**Sus scrofa SAMM50 sorting and assembly machinery component (SAMM50)**

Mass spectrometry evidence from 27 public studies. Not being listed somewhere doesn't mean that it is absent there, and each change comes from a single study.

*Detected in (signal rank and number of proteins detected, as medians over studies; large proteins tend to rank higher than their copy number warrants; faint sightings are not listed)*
- anterior pituitary cells	no. 230 of 6400 (1 study)
- heart	no. 240 of 2400 (1 study)
- granulosa cells	no. 430 of 3100 (1 study)
- caudate nucleus	no. 570 of 5100 (1 study)
- heart left ventricle	no. 460 of 2400 (2 studies, 400 to 510)
- left atrium	no. 860 of 5200 (1 study)
- right atrium	no. 880 of 5200 (1 study)
- longissimus dorsi muscle	no. 940 of 5100 (1 study)
- kidney	no. 770 of 3300 (1 study)
- pituitary gland	no. 1100 of 6400 (1 study)
- skeletal muscle	no. 760 of 3000 (1 study)
- right ventricle	no. 1000 of 5000 (1 study)
- pancreas	no. 1200 of 6500 (2 studies, 1100 to 1200)
- liver	no. 1200 of 5600 (1 study)
- cecum	no. 940 of 3500 (1 study)
- pancreatic ductal organoids	no. 1400 of 8300 (1 study)
- sperm	no. 710 of 1700 (1 study)
- lung	no. 1400 of 6100 (1 study)
- oocytes	no. 750 of 1700 (1 study)
- proximal colon	no. 1100 of 3500 (1 study)
- lung	no. 1300 of 4600 (1 study)
- left ventricle	no. 1600 of 5000 (1 study)
- sperm	no. 940 of 1800 (1 study)
- cerebral cortex	no. 1600 of 4600 (1 study)
- fermented sausage (Sus scrofa with Lactococcus lactis)	no. 1200 of 1900 (1 study)
- endometrium	no. 2000 of 5100 (1 study)
- artery	no. 1300 of 2100 (1 study)
- stomach pylorus	no. 1700 of 3000 (1 study)
- peripheral blood mononuclear cells	no. 1700 of 2800 (1 study)
- ileum	no. 2100 of 3300 (1 study)
- duodenum	no. 2200 of 3500 (1 study)
- lung lower lobe	no. 2200 of 3200 (1 study)

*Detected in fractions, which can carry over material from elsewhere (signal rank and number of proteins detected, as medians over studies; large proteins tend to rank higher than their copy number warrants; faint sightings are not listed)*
- gastric parietal cells, stimulation-associated vesicles	no. 480 of 2400 (1 study)
- gastric parietal cells, tubulovesicles	no. 630 of 2400 (1 study)